**Homo sapiens TAOK3 (Serine/threonine-protein kinase TAO3) (entries 1 to 204 of 612)**

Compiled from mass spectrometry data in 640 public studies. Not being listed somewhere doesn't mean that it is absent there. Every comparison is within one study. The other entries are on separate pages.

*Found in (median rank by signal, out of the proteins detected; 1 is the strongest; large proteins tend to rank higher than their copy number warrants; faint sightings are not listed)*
- TEX cells | no. 370 of 6800 (1 study)
- MUTZ-3 cells | no. 370 of 4200 (1 study)
- MRC-5 cells (Homo sapiens with Simian adenovirus Y25 with Severe acute respiratory syndrome coronavirus 2) | no. 500 of 5900 (1 study)
- sputum | no. 380 of 2600 (1 study)
- KBM-7 cells | no. 740 of 7500 (1 study)
- pleura | no. 640 of 5500 (1 study)
- CD34+ hematopoietic stem/progenitor cells | no. 750 of 7000 (1 study)
- ES-2 cells | no. 640 of 4800 (1 study)
- Kasumi-1 cells | no. 620 of 4500 (3 studies, 460 to 810)
- ME-1 cells | no. 750 of 5800 (1 study)
- UPMM3 cells | no. 620 of 3200 (1 study)
- THP-1 macrophages (Homo sapiens with Vaccinia virus) | no. 980 of 7200 (1 study)
- IGROV1 cells | no. 870 of 5200 (1 study)
- blood platelets | no. 620 of 2600 (4 studies, 190 to 700)
- BxPC-3 cells | no. 710 of 3400 (2 studies, 710 to 720)
- MDA-MB-231-LM2 cells | no. 980 of 5600 (1 study)
- fibroblasts (Homo sapiens with Murine respirovirus) | no. 1100 of 7300 (1 study)
- MD55A3 cells | no. 1200 of 7700 (1 study)
- platelets | no. 770 of 3300 (6 studies, 260 to 1200)
- KM12L4a cells | no. 1000 of 5600 (1 study)
- T2 cells | no. 940 of 4700 (1 study)
- RC-K8 cells | no. 1300 of 7800 (1 study)
- MEL202 R625G-DEG cells | no. 1300 of 7900 (1 study)
- luminal progenitor cells | no. 1100 of 5800 (1 study)
- peripheral blood mononuclear cells | no. 1200 of 6100 (4 studies, 620 to 3500)
- MM6 cells | no. 1100 of 5900 (1 study)
- T-ALL cells | no. 1300 of 7500 (1 study)
- UPMM2 cells | no. 840 of 3000 (1 study)
- bone marrow mesenchymal stem cells | no. 1300 of 7100 (1 study)
- Mono-Mac-6 cells | no. 1200 of 6000 (1 study)
- urothelial cells (Homo sapiens with BK polyomavirus) | no. 1400 of 7500 (1 study)
- iPSC-derived microglia | no. 1300 of 6500 (3 studies, 950 to 2000)
- AsPC-1 cells | no. 1000 of 4000 (3 studies, 1000 to 1700)
- K029A cells | no. 1400 of 6600 (1 study)
- CaOV3 cells | no. 1200 of 5000 (1 study)
- THP-1 cells | no. 1300 of 5500 (14 studies, middle half 1100 to 1700)
- A2780 cells | no. 1200 of 4900 (1 study)
- peripheral blood leukocytes | no. 1100 of 4100 (1 study)
- urothelial cells | no. 1500 of 7500 (1 study)
- synovial membrane | no. 1500 of 7000 (1 study)
- HCCLM3 cells | no. 1300 of 5800 (1 study)
- MRC-5 cells | no. 1200 of 4700 (2 studies, 470 to 2000)
- NIH:OVCAR-3 cells | no. 1300 of 4900 (1 study)
- MV4-11 cells | no. 1400 of 6300 (6 studies, 790 to 2700)
- low-density neutrophils | no. 1000 of 3200 (1 study)
- skin-derived mast cells | no. 1200 of 4100 (1 study)
- placenta barrier model | no. 1500 of 7000 (1 study)
- WM239A cells | no. 1500 of 7200 (1 study)
- intermediate monocytes | no. 1200 of 4100 (1 study)
- HMy2.C1R cells | no. 1700 of 7700 (1 study)
- HFFF-TERT fibroblasts | no. 1600 of 6900 (2 studies, 1500 to 1600)
- THP-1 macrophages | no. 1300 of 4800 (9 studies, middle half 960 to 2000)
- Merkel cell carcinoma xenograft tumor (Homo sapiens with Mus musculus) | no. 2000 of 11000 (1 study)
- EOL-1 cells | no. 1500 of 5900 (1 study)
- neutrophils | no. 1100 of 3100 (4 studies, 360 to 1600)
- HFFF-TERT fibroblasts (Homo sapiens with Vaccinia virus) | no. 1600 of 6900 (2 studies, 1500 to 1700)
- SU.86.86 cells | no. 1700 of 7900 (1 study)
- LM2 cells | no. 1700 of 7400 (1 study)
- HL-60 cells | no. 1500 of 5500 (4 studies, 1100 to 2400)
- NB4 cells | no. 1400 of 4900 (2 studies, 1300 to 1500)
- NALM-6 cells | no. 1800 of 8100 (1 study)
- MOLM-13 cells | no. 1500 of 5800 (3 studies, 1100 to 2700)
- PLB-985 cells | no. 1500 of 5900 (1 study)
- ML-2 cells | no. 1500 of 5800 (1 study)
- blood neutrophils | no. 1200 of 3500 (10 studies, middle half 1000 to 1500)
- HFE145 cells | no. 990 of 2400 (1 study)
- CD4+CCR6+ T cells | no. 1400 of 5000 (1 study)
- EA.hy926 cells | no. 1800 of 7900 (2 studies, 1400 to 2200)
- HaCaT cells (Homo sapiens with Human alphaherpesvirus 1) | no. 1600 of 5800 (1 study)
- OCI-AML2 cells | no. 1500 of 5200 (2 studies, 1500 to 1600)
- SK-BR-3 cells | no. 1600 of 5600 (1 study)
- UPMD2 cells | no. 1200 of 3200 (1 study)
- TIG-3 cells | no. 1700 of 6700 (1 study)
- KG-1a cells | no. 1600 of 6000 (1 study)
- SW1990 cells | no. 1800 of 7000 (1 study)
- mesangial cells | no. 1800 of 6800 (1 study)
- SIG-M5 cells | no. 1600 of 5800 (1 study)
- OCI-AML5 cells | no. 1600 of 5900 (1 study)
- mesenchymal stem cells | no. 1800 of 6900 (2 studies, 1600 to 2000)
- KG-1 cells | no. 1700 of 6000 (1 study)
- microglia | no. 1900 of 7200 (1 study)
- macrophages | no. 1300 of 3600 (2 studies)
- tonsil | no. 1600 of 5000 (1 study)
- memory T cells | no. 1600 of 5500 (1 study)
- blood serum | no. 810 of 1300 (1 study)
- mobilized peripheral blood CD34+ cells | no. 2000 of 8300 (1 study)
- MDA-MB-468 cells | no. 1800 of 6200 (4 studies, 790 to 2100)
- adipose tissue mast cells | no. 1200 of 3000 (1 study)
- THP-1 cells (Homo sapiens with Semliki Forest virus) | no. 1600 of 4900 (1 study)
- giant cell tumor of bone cells | no. 1900 of 7000 (1 study)
- HFFF2 cells | no. 1900 of 6700 (1 study)
- naive T cells | no. 1700 of 5400 (1 study)
- LOUCY cells | no. 1400 of 3600 (1 study)
- HFFF-TERT fibroblasts (Homo sapiens with Human betaherpesvirus 5) | no. 2000 of 7000 (2 studies, 1600 to 2300)
- pelvis | no. 1700 of 5400 (1 study)
- blood | no. 1400 of 3400 (1 study)
- lymphoma cell lines | no. 2200 of 9100 (1 study)
- craniopharyngioma | no. 1700 of 5300 (1 study)
- ileum | no. 1400 of 3500 (1 study)
- PL-21 cells | no. 1800 of 5700 (1 study)
- vertebra | no. 1800 of 5700 (1 study)
- osteoblasts | no. 2000 of 7100 (1 study)
- OCI-AML3 cells | no. 1600 of 4300 (3 studies, 1500 to 2800)
- bone marrow plasma cells | no. 1700 of 4900 (2 studies, 1600 to 1800)
- proximal tubular epithelial cells | no. 1900 of 6400 (1 study)
- LGG275 astrocytoma cells | no. 1800 of 5300 (1 study)
- MCF7 and T47D cells | no. 2100 of 7400 (1 study)
- Ewing sarcoma cells | no. 2100 of 7300 (1 study)
- TT cells | no. 2200 of 8100 (1 study)
- LNCaP cells | no. 1900 of 6100 (6 studies, 690 to 3500)
- kidney tubular epithelial cells | no. 2400 of 9200 (1 study)
- D283 Med cells | no. 2400 of 9600 (1 study)
- AML blasts | no. 1900 of 5800 (2 studies, 1800 to 1900)
- U937 cells | no. 1800 of 5400 (6 studies, 1200 to 2200)
- skin mast cells | no. 1300 of 2900 (1 study)
- iPSC-derived macrophages | no. 1700 of 4500 (4 studies, 1300 to 3900)
- mature monocyte-derived dendritic cells | no. 1500 of 3800 (1 study)
- mature monocyte-derived dendritic cells (Homo sapiens with human herpesvirus 2) | no. 1600 of 3800 (1 study)
- renal proximal tubular epithelial cells | no. 2200 of 7500 (1 study)
- pelvis bone marrow | no. 1900 of 5500 (1 study)
- renal proximal tubular epithelial cells (Homo sapiens with BK polyomavirus) | no. 2200 of 7500 (1 study)
- monocyte-derived mature dendritic cells | no. 1600 of 3900 (1 study)
- liver spheroids | no. 2000 of 5900 (1 study)
- 92-1 cells | no. 1400 of 2900 (1 study)
- peripheral blood AML blasts | no. 1900 of 5500 (1 study)
- monocyte-derived macrophages | no. 1900 of 5700 (7 studies, 1400 to 3500)
- bone marrow leukemic blasts | no. 1200 of 2200 (1 study)
- monocyte-derived mature dendritic cells (Homo sapiens with Human alphaherpesvirus 2) | no. 1600 of 3900 (1 study)
- SD-1 cells | no. 2000 of 5700 (1 study)
- cancer-associated fibroblasts | no. 2100 of 6700 (2 studies, 2100 to 2200)
- leukemic stem/progenitor cells | no. 2300 of 7800 (1 study)
- KYSE-270 cells | no. 2400 of 8300 (1 study)
- cultured breast cell line | no. 2200 of 6900 (1 study)
- ovarian clear cell carcinoma cells | no. 2100 of 6100 (1 study)
- skull | no. 1700 of 4200 (2 studies, 1400 to 2000)
- JHOC-5 cells | no. 1900 of 5100 (1 study)
- monocytes | no. 1400 of 3000 (3 studies, 1200 to 1700)
- UT-7 cells | no. 2000 of 5900 (1 study)
- peripheral blood leukemia cells | no. 2000 of 5600 (3 studies, 1800 to 2100)
- T47D cells | no. 2100 of 6200 (2 studies, 790 to 3400)
- LS180 cells | no. 2800 of 11000 (1 study)
- KM12 cells | no. 2000 of 5500 (2 studies, 1200 to 2800)
- RS4;11 cells | no. 2100 of 5800 (1 study)
- HaCaT cells | no. 2300 of 7100 (4 studies, 1600 to 2800)
- HFFF2 cells (Homo sapiens with Human betaherpesvirus 5) | no. 2200 of 6800 (1 study)
- monocyte-derived mature dendritic cells (Homo sapiens with Human alphaherpesvirus 1) | no. 1700 of 3900 (1 study)
- MEG-01 cells | no. 2300 of 7300 (2 studies, 1500 to 3200)
- SK-MEL-28 cells | no. 2900 of 11000 (1 study)
- chronic lymphocytic leukemia cells | no. 1700 of 3600 (2 studies, 1300 to 2000)
- HEL92.1.7 cells | no. 2100 of 5800 (1 study)
- NCI-H1568 cells | no. 2300 of 7200 (1 study)
- mature monocyte-derived dendritic cells (Homo sapiens with human herpesvirus 1) | no. 1700 of 3800 (1 study)
- Huh1 cells | no. 2100 of 5900 (2 studies, 1400 to 2800)
- brain endothelial cells | no. 2600 of 8500 (1 study)
- exocrine pancreas parenchyma | no. 2100 of 5900 (1 study)
- U1 cells (Homo sapiens with Human immunodeficiency virus 1) | no. 2200 of 6400 (1 study)
- A549 cells (Homo sapiens with Influenza A virus) | no. 2600 of 8800 (2 studies, 2600 to 2700)
- SET-2 cells | no. 2200 of 5900 (1 study)
- MOLT-16 cells | no. 1600 of 3400 (1 study)
- HPB-ALL cells | no. 1600 of 3200 (1 study)
- CD34+ bone marrow cells | no. 1800 of 4100 (1 study)
- OCI-Ly1 cells | no. 2500 of 7900 (1 study)
- meibomian gland carcinoma cells | no. 1800 of 3800 (1 study)
- Panc 10.05 cells | no. 2100 of 5500 (1 study)
- vertebra bone marrow | no. 2100 of 5400 (1 study)
- SW1463 cells | no. 2700 of 8600 (1 study)
- SEM cells | no. 2600 of 8100 (1 study)
- liver endothelial cells | no. 2700 of 8400 (1 study)
- OCI cells | no. 1600 of 2900 (1 study)
- patient-derived tumoroids | no. 2400 of 6600 (1 study)
- dermal lymphatic endothelial cells | no. 2000 of 4600 (1 study)
- skin fibroblasts | no. 2200 of 5700 (3 studies, 1400 to 2300)
- CD3+ T cells | no. 1600 of 3100 (1 study)
- spleen | no. 1700 of 3200 (1 study)
- bronchoalveolar lavage fluid | no. 2000 of 4600 (1 study)
- MCF10A cells | no. 2500 of 7300 (4 studies, 1300 to 4400)
- kidney endothelial cells | no. 2800 of 8500 (1 study)
- bronchial epithelial cells (Homo sapiens with Severe acute respiratory syndrome coronavirus 2) | no. 2200 of 5400 (1 study)
- intestinal organoid monolayers (Homo sapiens with microbial community) | no. 2400 of 6300 (1 study)
- pancreatic neuroendocrine neoplasm | no. 2500 of 7000 (1 study)
- HLE-B3 cells | no. 2000 of 4600 (1 study)
- T cells | no. 2100 of 4800 (4 studies, 1700 to 2600)
- cardiac endothelial cells | no. 2800 of 8400 (1 study)
- prefrontal cortex | no. 2800 of 8500 (1 study)
- Burkitt lymphoma tumor | no. 2100 of 4900 (1 study)
- K562 cells | no. 2400 of 6200 (20 studies, middle half 2000 to 2800)
- lung endothelial cells | no. 2800 of 8500 (1 study)
- cancer cell lines | no. 2500 of 6600 (1 study)
- Flp-In T-REx 293 cells | no. 2800 of 8300 (1 study)
- gingival crevicular fluid (Homo sapiens with microbial community) | no. 1500 of 2500 (1 study)
- SCC61 cells | no. 1800 of 3300 (1 study)
- CCRF-CEM cells | no. 1800 of 3600 (1 study)
- JeKo-1 cells | no. 2300 of 5500 (1 study)
- metastatic pancreatic ductal adenocarcinoma tumor | no. 2600 of 7000 (1 study)
- ALL-SIL cells | no. 1800 of 3300 (1 study)
- monocytes (Homo sapiens with Zika virus) | no. 1600 of 2800 (1 study)
- lung | no. 2300 of 5800 (5 studies, 1800 to 3200)
- U-87 MG cells | no. 2700 of 7900 (2 studies, 2500 to 3000)
- 1321N1 cells | no. 3200 of 11000 (1 study)
- AML cells | no. 2400 of 5800 (4 studies, 780 to 3000)
- conventional CD4+ T cells | no. 1700 of 3000 (1 study)
- melanoma | no. 2600 of 7300 (3 studies, 2200 to 3100)
- A549 cells (Homo sapiens with Simian adenovirus Y25 with Severe acute respiratory syndrome coronavirus 2) | no. 2500 of 6400 (1 study)
- activated CD4+ T cells | no. 1800 of 3400 (1 study)